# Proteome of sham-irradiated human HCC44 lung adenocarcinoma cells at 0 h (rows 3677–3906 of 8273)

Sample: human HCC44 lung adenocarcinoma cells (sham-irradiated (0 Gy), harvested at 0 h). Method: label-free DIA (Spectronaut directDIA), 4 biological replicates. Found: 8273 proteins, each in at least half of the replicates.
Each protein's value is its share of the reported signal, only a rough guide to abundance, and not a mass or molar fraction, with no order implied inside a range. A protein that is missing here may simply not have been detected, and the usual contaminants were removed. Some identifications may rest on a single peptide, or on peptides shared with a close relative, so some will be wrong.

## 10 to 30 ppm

| gene | accession | description |
| --- | --- | --- |
| ACSL1 | P33121 | Long-chain-fatty-acid--CoA ligase 1 |
| ACTR10 | Q9NZ32 | Actin-related protein 10 |
| ADD1 | P35611 | Alpha-adducin |
| AFF4 | Q9UHB7 | AF4/FMR2 family member 4 |
| ARHGAP35 | Q9NRY4 | Rho GTPase-activating protein 35 |
| ARSB | P15848 | Arylsulfatase B |
| ASF1B | Q9NVP2 | Histone chaperone ASF1B |
| ATP2B4 | P23634 | Plasma membrane calcium-transporting ATPase 4 |
| ATP6V1G1 | O75348 | V-type proton ATPase subunit G 1 |
| ATRX | P46100 | Transcriptional regulator ATRX |
| AURKC | Q9UQB9 | Aurora kinase C |
| B3GNT2 | Q9NY97 | N-acetyllactosaminide beta-1,3-N-acetylglucosaminyltransferase 2 |
| BCAR3 | O75815 | Breast cancer anti-estrogen resistance protein 3 |
| BCL9L | Q86UU0 | B-cell CLL/lymphoma 9-like protein |
| BLOC1S1 | G8JLQ3 | Biogenesis of lysosome-related organelles complex 1 subunit 1 |
| BOP1 | Q14137 | Ribosome biogenesis protein BOP1 |
| BRD8 | Q9H0E9 | Bromodomain-containing protein 8 |
| BRK1 | Q8WUW1 | Protein BRICK1 |
| C17orf75 | Q9HAS0 | Protein Njmu-R1 |
| C1GALT1 | Q9NS00 | Glycoprotein-N-acetylgalactosamine 3-beta-galactosyltransferase 1 |
| C8orf33 | Q9H7E9 | UPF0488 protein C8orf33 |
| CDC40 | O60508 | Pre-mRNA-processing factor 17 |
| CDC42SE2 | Q9NRR3 | CDC42 small effector protein 2 |
| CDH13 | P55290 | Cadherin-13 |
| CDK8 | P49336 | Cyclin-dependent kinase 8 |
| CDKN2AIP | Q9NXV6 | CDKN2A-interacting protein |
| CHIC2 | Q9UKJ5 | Cysteine-rich hydrophobic domain-containing protein 2 |
| CHMP2B | Q9UQN3 | Charged multivesicular body protein 2b |
| CIC | Q96RK0 | Protein capicua homolog |
| CIRBP | Q14011 | Cold-inducible RNA-binding protein |
| CLNS1A | P54105 | Methylosome subunit pICln |
| CNBD2 | Q96M20 | Cyclic nucleotide-binding domain-containing protein 2 |
| CNNM3 | Q8NE01 | Metal transporter CNNM3 |
| CNOT3 | O75175 | CCR4-NOT transcription complex subunit 3 |
| CNOT4 | O95628 | CCR4-NOT transcription complex subunit 4 |
| COX14 | Q96I36 | Cytochrome c oxidase assembly protein COX14 |
| CPNE8 | Q86YQ8 | Copine-8 |
| CTDNEP1 | O95476 | CTD nuclear envelope phosphatase 1 |
| CTNNB1 | P35222 | Catenin beta-1 |
| CTSS | P25774 | Cathepsin S |
| DDAH2 | O95865 | Putative hydrolase DDAH2 |
| DDRGK1 | Q96HY6 | DDRGK domain-containing protein 1 |
| DDX41 | Q9UJV9 | Probable ATP-dependent RNA helicase DDX41 |
| DDX55 | Q8NHQ9 | ATP-dependent RNA helicase DDX55 |
| DENND10 | Q8TCE6 | DENN domain-containing protein 10 |
| DHDDS | Q86SQ9 | Dehydrodolichyl diphosphate synthase complex subunit DHDDS |
| DHX16 | O60231 | Pre-mRNA-splicing factor ATP-dependent RNA helicase DHX16 |
| DNAH12 | Q6ZR08 | Dynein axonemal heavy chain 12 |
| DOCK5 | Q9H7D0 | Dedicator of cytokinesis protein 5 |
| ECT2 | Q9H8V3 | Protein ECT2 |
| EHMT1 | Q9H9B1 | Histone-lysine N-methyltransferase EHMT1 |
| ELOA | Q14241 | Elongin-A |
| ERBIN | Q96RT1 | Erbin |
| ERI3 | O43414 | ERI1 exoribonuclease 3 |
| ESD | P10768 | S-formylglutathione hydrolase |
| ETFDH | Q16134 | Electron transfer flavoprotein-ubiquinone oxidoreductase, mitochondrial |
| EXOC6 | Q8TAG9 | Exocyst complex component 6 |
| EXOG | Q9Y2C4 | Nuclease EXOG, mitochondrial |
| FAM120B | Q96EK7 | Constitutive coactivator of peroxisome proliferator-activated receptor gamma |
| FILIP1L | Q4L180 | Filamin A-interacting protein 1-like |
| FIP1L1 | Q6UN15 | Pre-mRNA 3'-end-processing factor FIP1 |
| FOSL1 | P15407 | Fos-related antigen 1 |
| FTH1 | P02794 | Ferritin heavy chain |
| GCLM | P48507 | Glutamate--cysteine ligase regulatory subunit |
| GCSH | P23434 | Glycine cleavage system H protein, mitochondrial |
| GGA2 | H3BMM6 | Golgi associated, gamma adaptin ear containing, ARF binding protein 2 |
| GMEB1 | Q9Y692 | Glucocorticoid modulatory element-binding protein 1 |
| GOLGA3 | Q08378 | Golgin subfamily A member 3 |
| GPRC5C | Q9NQ84 | G-protein coupled receptor family C group 5 member C |
| GPX4 | P36969 | Phospholipid hydroperoxide glutathione peroxidase GPX4 |
| GTF2E2 | P29084 | Transcription initiation factor IIE subunit beta |
| HIGD1A | Q9Y241 | HIG1 domain family member 1A, mitochondrial |
| HSCB | Q8IWL3 | Iron-sulfur cluster co-chaperone protein HscB |
| HTATSF1 | O43719 | 17S U2 SnRNP complex component HTATSF1 |
| IGBP1 | P78318 | Immunoglobulin-binding protein 1 |
| INTS4 | Q96HW7 | Integrator complex subunit 4 |
| IRGQ | Q8WZA9 | Immunity-related GTPase family Q protein |
| ITGA1 | P56199 | Integrin alpha-1 |
| ITGB4 | P16144 | Integrin beta-4 |
| ITPA | Q9BY32 | Inosine triphosphate pyrophosphatase |
| ITPRIP | Q8IWB1 | Inositol 1,4,5-trisphosphate receptor-interacting protein |
| ITSN1 | Q15811 | Intersectin-1 |
| KPNA7 | A9QM74 | Importin subunit alpha-8 |
| LAPTM4B | Q86VI4 | Lysosomal-associated transmembrane protein 4B |
| LGALS8 | O00214 | Galectin-8 |
| LGMN | Q99538 | Legumain |
| LRR1 | Q96L50 | Leucine-rich repeat protein 1 |
| LRRC40 | Q9H9A6 | Leucine-rich repeat-containing protein 40 |
| LTA4H | P09960 | Leukotriene A-4 hydrolase |
| LYPD3 | O95274 | Ly6/PLAUR domain-containing protein 3 |
| MACROD1 | Q9BQ69 | ADP-ribose glycohydrolase MACROD1 |
| MACROH2A1 | O75367 | Core histone macro-H2A.1 |
| MAT2B | Q9NZL9 | Methionine adenosyltransferase 2 subunit beta |
| MATN2 | O00339 | Matrilin-2 |
| MCEE | Q96PE7 | Methylmalonyl-CoA epimerase, mitochondrial |
| MCUB | Q9NWR8 | Calcium uniporter regulatory subunit MCUb, mitochondrial |
| MGMT | P16455 | Methylated-DNA--protein-cysteine methyltransferase |
| MKRN2 | Q9H000 | E3 ubiquitin-protein ligase makorin-2 |
| MLYCD | O95822 | Malonyl-CoA decarboxylase, mitochondrial |
| MRC2 | Q9UBG0 | C-type mannose receptor 2 |
| MRPL57 | Q9BQC6 | Large ribosomal subunit protein mL63 |
| MTFMT | Q96DP5 | Methionyl-tRNA formyltransferase, mitochondrial |
| MTO1 | Q9Y2Z2 | 5-taurinomethyluridine-[tRNA] synthase subunit MTO1, mitochondrial |
| MTPN | P58546 | Myotrophin |
| MUCL1 | Q96DR8 | Mucin-like protein 1 |
| NAA20 | P61599 | N-alpha-acetyltransferase 20 |
| NAGA | P17050 | Alpha-N-acetylgalactosaminidase |
| NCOR1 | H0Y459 | Nuclear receptor corepressor 1 |
| NDST1 | P52848 | Bifunctional heparan sulfate N-deacetylase/N-sulfotransferase 1 |
| NEDD4L | Q96PU5 | E3 ubiquitin-protein ligase NEDD4-like |
| NEK7 | Q8TDX7 | Serine/threonine-protein kinase Nek7 |
| NIBAN1 | H0Y7M9 | Niban apoptosis regulator 1 |
| NOA1 | Q8NC60 | Nitric oxide-associated protein 1 |
| NOL9 | Q5SY16 | Polynucleotide 5'-hydroxyl-kinase NOL9 |
| NSA2 | O95478 | Ribosome biogenesis protein NSA2 homolog |
| NUDT16L1 | Q9BRJ7 | Tudor-interacting repair regulator protein |
| OAF | Q86UD1 | Out at first protein homolog |
| OCRL | Q01968 | Inositol polyphosphate 5-phosphatase OCRL |
| PAPOLG | Q9BWT3 | Poly(A) polymerase gamma |
| PARS2 | Q7L3T8 | Probable proline--tRNA ligase, mitochondrial |
| PATL1 | Q86TB9 | Protein PAT1 homolog 1 |
| PGM1 | P36871 | Phosphoglucomutase-1 |
| PHC3 | Q8NDX5 | Polyhomeotic-like protein 3 |
| PMS2 | P54278 | Mismatch repair endonuclease PMS2 |
| POLR1A | O95602 | DNA-directed RNA polymerase I subunit RPA1 |
| PPCS | Q9HAB8 | Phosphopantothenate--cysteine ligase |
| PPIL2 | Q13356 | RING-type E3 ubiquitin-protein ligase PPIL2 |
| PPP1R13B | A0A3B3ISJ2 | Protein phosphatase 1 regulatory subunit 13B |
| PPP6C | O00743 | Serine/threonine-protein phosphatase 6 catalytic subunit |
| PRC1 | O43663 | Protein regulator of cytokinesis 1 |
| PREP | P48147 | Prolyl endopeptidase |
| PRKAG1 | P54619 | 5'-AMP-activated protein kinase subunit gamma-1 |
| PRR14 | Q9BWN1 | Proline-rich protein 14 |
| PSME4 | Q14997 | Proteasome activator complex subunit 4 |
| PTGS2 | P35354 | Prostaglandin G/H synthase 2 |
| PTPN2 | P17706 | Tyrosine-protein phosphatase non-receptor type 2 |
| PUM3 | Q15397 | Pumilio homolog 3 |
| PXK | Q7Z7A4 | PX domain-containing protein kinase-like protein |
| RAB11A | P62491 | Ras-related protein Rab-11A |
| RAB3GAP2 | Q9H2M9 | Rab3 GTPase-activating protein non-catalytic subunit |
| RANBP3 | Q9H6Z4 | Ran-binding protein 3 |
| RCL1 | Q9Y2P8 | RNA 3'-terminal phosphate cyclase-like protein |
| REPS1 | Q96D71 | RalBP1-associated Eps domain-containing protein 1 |
| RIC8A | Q9NPQ8 | Chaperone Ric-8A |
| RIF1 | Q5UIP0 | Telomere-associated protein RIF1 |
| RIN1 | Q13671 | Ras and Rab interactor 1 |
| RLIG1 | Q8N999 | RNA ligase 1 |
| RMDN1 | Q96DB5 | Regulator of microtubule dynamics protein 1 |
| RNASEH2C | Q8TDP1 | Ribonuclease H2 subunit C |
| RNPEP | Q9H4A4 | Aminopeptidase B |
| ROMO1 | P60602 | Reactive oxygen species modulator 1 |
| RPL7L1 | Q6DKI1 | Ribosomal protein uL30-like |
| RPP25 | Q9BUL9 | Ribonuclease P protein subunit p25 |
| RPP38 | P78345 | Ribonuclease P protein subunit p38 |
| RSBN1L | Q6PCB5 | Lysine-specific demethylase RSBN1L |
| SAFB2 | Q14151 | Scaffold attachment factor B2 |
| SAMD1 | Q6SPF0 | Sterile alpha motif domain-containing protein 1 |
| SAP18 | O00422 | Histone deacetylase complex subunit SAP18 |
| SART3 | A0A499FI31 | Spliceosome associated factor 3, U4/U6 recycling protein |
| SBNO1 | A3KN83 | Protein strawberry notch homolog 1 |
| SERPINB1 | P30740 | Leukocyte elastase inhibitor |
| SERPINE1 | P05121 | Plasminogen activator inhibitor 1 |
| SF3B5 | Q9BWJ5 | Splicing factor 3B subunit 5 |
| SFN | P31947 | 14-3-3 protein sigma |
| SGPP1 | Q9BX95 | Sphingosine-1-phosphate phosphatase 1 |
| SH3GLB2 | Q9NR46 | Endophilin-B2 |
| SIPA1L3 | O60292 | Signal-induced proliferation-associated 1-like protein 3 |
| SKP2 | Q13309 | S-phase kinase-associated protein 2 |
| SLC12A9 | Q9BXP2 | Solute carrier family 12 member 9 |
| SLC30A6 | Q6NXT4 | Zinc transporter 6 |
| SLC35A1 | P78382 | CMP-sialic acid transporter |
| SLC35B3 | Q9H1N7 | Adenosine 3'-phospho 5'-phosphosulfate transporter 2 |
| SLC39A1 | Q9NY26 | Zinc transporter ZIP1 |
| SLX9 | Q9NSI2 | Ribosome biogenesis protein SLX9 homolog |
| SMARCB1 | Q12824 | SWI/SNF-related matrix-associated actin-dependent regulator of chromatin subfamily B member 1 |
| SMARCD1 | Q96GM5 | SWI/SNF-related matrix-associated actin-dependent regulator of chromatin subfamily D member 1 |
| SMN1 | Q16637 | Survival motor neuron protein |
| SPARC | P09486 | SPARC |
| SPATS2 | Q86XZ4 | Spermatogenesis-associated serine-rich protein 2 |
| SPHK1 | Q9NYA1 | Sphingosine kinase 1 |
| SPIN1 | Q9Y657 | Spindlin-1 |
| SRFBP1 | Q8NEF9 | Serum response factor-binding protein 1 |
| SSBP3 | Q9BWW4 | Single-stranded DNA-binding protein 3 |
| STIM1 | Q13586 | Stromal interaction molecule 1 |
| SUZ12 | Q15022 | Polycomb protein SUZ12 |
| SWAP70 | Q9UH65 | Switch-associated protein 70 |
| TAOK3 | Q9H2K8 | Serine/threonine-protein kinase TAO3 |
| TBCD | A0A804HHW7 | Tubulin-specific chaperone D |
| TBCE | Q15813 | Tubulin-specific chaperone E |
| TBL3 | Q12788 | Transducin beta-like protein 3 |
| TCEAL4 | Q96EI5 | Transcription elongation factor A protein-like 4 |
| THOC5 | Q13769 | THO complex subunit 5 |
| TIMM17B | O60830 | Mitochondrial import inner membrane translocase subunit Tim17-B |
| TIMP1 | P01033 | Metalloproteinase inhibitor 1 |
| TLE3 | H0YL70 | TLE family member 3, transcriptional corepressor |
| TMEM131 | Q92545 | Transmembrane protein 131 |
| TMEM132A | Q24JP5 | Transmembrane protein 132A |
| TMEM18 | Q96B42 | Transmembrane protein 18 |
| TMEM184C | Q9NVA4 | Transmembrane protein 184C |
| TMEM223 | A0PJW6 | Transmembrane protein 223 |
| TMEM259 | Q4ZIN3 | Membralin |
| TNFRSF12A | Q9NP84 | Tumor necrosis factor receptor superfamily member 12A |
| TNPO3 | Q9Y5L0 | Transportin-3 |
| TOLLIP | Q9H0E2 | Toll-interacting protein |
| TP53BP1 | Q12888 | TP53-binding protein 1 |
| TPD52 | P55327 | Tumor protein D52 |
| TRAF1 | Q13077 | TNF receptor-associated factor 1 |
| TRAPPC6B | Q86SZ2 | Trafficking protein particle complex subunit 6B |
| TSC22D1 | Q15714 | TSC22 domain family protein 1 |
| TTC23L | Q6PF05 | Tetratricopeptide repeat protein 23-like |
| TTK | P33981 | Dual specificity protein kinase TTK |
| TUT4 | Q5TAX3 | Terminal uridylyltransferase 4 |
| TYSND1 | Q2T9J0 | Peroxisomal leader peptide-processing protease |
| UBE2J2 | Q8N2K1 | Ubiquitin-conjugating enzyme E2 J2 |
| UBR4 | Q5T4S7 | E3 ubiquitin-protein ligase UBR4 |
| UPF2 | Q9HAU5 | Regulator of nonsense transcripts 2 |
| UTP15 | Q8TED0 | U3 small nucleolar RNA-associated protein 15 homolog |
| UTP3 | Q9NQZ2 | Something about silencing protein 10 |
| VAC14 | Q08AM6 | Protein VAC14 homolog |
| VPS26C | A8MTY9 | VPS26 endosomal protein sorting factor C |
| VPS35L | Q7Z3J2 | VPS35 endosomal protein-sorting factor-like |
| VPS52 | Q8N1B4 | Vacuolar protein sorting-associated protein 52 homolog |
| WASHC4 | Q2M389 | WASH complex subunit 4 |
| WNK1 | Q9H4A3 | Serine/threonine-protein kinase WNK1 |
| XAB2 | Q9HCS7 | Pre-mRNA-splicing factor SYF1 |
| YIF1B | Q5BJH7 | Protein YIF1B |
| YIPF1 | Q9Y548 | Protein YIPF1 |
| ZCCHC8 | Q6NZY4 | Zinc finger CCHC domain-containing protein 8 |
| ZNF195 | O14628 | Zinc finger protein 195 |
| ZNF217 | O75362 | Zinc finger protein 217 |